**Citrobacter rodentium livJ, Leu/ile/val ABC transporter, substrate-binding protein**

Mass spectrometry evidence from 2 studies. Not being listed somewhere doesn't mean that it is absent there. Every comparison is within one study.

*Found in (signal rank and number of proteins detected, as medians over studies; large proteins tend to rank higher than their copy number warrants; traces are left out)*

- colon epithelium (Mus musculus with Citrobacter rodentium) [rank 3300 of 6300 (1 study)]

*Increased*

- EpCAM+ colonic epithelial cells sorted from distal colon of C57BL/6 mice | wild-type C. rodentium-attached cells (6 dpi) vs uninfected | 18× (n=3)
- EpCAM+ colonic epithelial cells sorted from distal colon of C57BL/6 mice | CRM12 C. rodentium-attached cells (6 dpi) vs uninfected | 4.7× (n=3)
- EpCAM+ colonic epithelial cells sorted from distal colon of C57BL/6 mice | C. rodentium-attached vs non-attached cells, wild-type infection at 6 dpi | 8× (n=3)
- EpCAM+ colonic epithelial cells sorted from distal colon of C57BL/6 mice | C. rodentium-attached vs non-attached cells, CRM12 infection at 6 dpi | 3.2× (n=3)